## Rbms3 – RNA-binding motif, single-stranded-interacting protein 3, Mus musculus [Q8BWL5]

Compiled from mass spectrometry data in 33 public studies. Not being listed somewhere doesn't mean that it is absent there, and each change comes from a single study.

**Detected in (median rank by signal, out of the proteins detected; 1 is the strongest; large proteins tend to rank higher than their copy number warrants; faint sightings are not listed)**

• aorta: no. 1500 of 4800 (1 study)
• cortical thymic epithelial cells: no. 1800 of 2900 (1 study)
• thoracic aorta: no. 2900 of 7900 (1 study)
• glomerulus: no. 2700 of 6300 (1 study)
• colon: no. 3300 of 8800 (3 studies, 2500 to 4300)
• ovary: no. 3200 of 6900 (2 studies, 2200 to 4100)
• cortical neurons: no. 3600 of 8600 (1 study)
• dorsal root ganglion: no. 3400 of 7600 (2 studies, 3400 to 3500)
• lung: no. 4000 of 7300 (6 studies, 3200 to 4800)
• hippocampal neurons: no. 4300 of 8000 (1 study)
• embryonic fibroblasts: no. 4000 of 6700 (5 studies, 1500 to 5100)
• kidney glomerulus: no. 4700 of 8800 (1 study)
• striatum: no. 4700 of 7800 (1 study)
• fibroblasts: no. 5400 of 7900 (1 study)
• brain: no. 6500 of 9900 (1 study)

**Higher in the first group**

• anti-CD40 (40 h) vs naive [B cells purified from lymph nodes of adult C57BL/6 mice]: 1.8-fold (n=3)
• anti-CD40 + IL-4 (40 h) vs naive [B cells purified from lymph nodes of adult C57BL/6 mice]: 2.8-fold (n=3)
• anti-IgM (40 h) vs naive [B cells purified from lymph nodes of adult C57BL/6 mice]: 2.7-fold (n=3)
• anti-IgM + anti-CD40 (40 h) vs naive [B cells purified from lymph nodes of adult C57BL/6 mice]: 2.2-fold (n=3); this study has 2 more such comparisons
• Ndufs4 knockout vs non-targeting control [allograft tumors of mouse melanoma cells grown in C57BL/6 mice]: 1.4-fold (n=4)
• valinomycin with oleic acid vs valinomycin alone [mouse NIH-3T3 fibroblasts]: quantified only in Valinomycin + oleic acid (n=3)

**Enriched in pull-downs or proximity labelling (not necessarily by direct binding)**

• wild-type SFPQ pull-down vs empty vector [co-immunoprecipitations from mouse N2A cells expressing HA-tagged human SFPQ variants or empty vector]: 4-fold (n=4)
• altSFPQ pull-down vs empty vector [co-immunoprecipitations from mouse N2A cells expressing HA-tagged human SFPQ variants or empty vector]: 3.7-fold (n=4)
• NLS-truncated SFPQ pull-down vs empty vector [co-immunoprecipitations from mouse N2A cells expressing HA-tagged human SFPQ variants or empty vector]: 3.2-fold (n=4)
• wild-type SFPQ pull-down vs empty vector, both under oxidative stress [co-immunoprecipitations from mouse N2A cells expressing HA-tagged human SFPQ variants or empty vector]: 5.8-fold (n=4)
• Anxa1-Cre APEX2 pull-down vs Cre-negative control, Lrrk2 G2019S vehicle [streptavidin pull-downs of APEX2-biotinylated proteins from the substantia nigra pars compacta of adult mice with Anxa1-Cre-targeted dopamine neurons]: quantified only in G2019S vehicle (n=3)

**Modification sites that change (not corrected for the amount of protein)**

• S39 phosphorylation (Q8BWL5): Fgfr2 lacking exon 18 overexpression vs GFP [mouse NMuMG mammary epithelial cells stably expressing the indicated construct]: quantified only in Fgfr2-dE18 (n=4)
• S39 phosphorylation (Q8BWL5): Fgfr2 lacking exon 18 vs full-length Fgfr2 [mouse NMuMG mammary epithelial cells stably expressing the indicated construct]: 3.7-fold higher (n=4)
• S41 phosphorylation (Q8BWL5): 32 °C vs 37 °C, both in 350 mOsm/l medium [quiescent primary lung fibroblasts from mice, grown to confluence in culture]: 1.6-fold higher (n=2)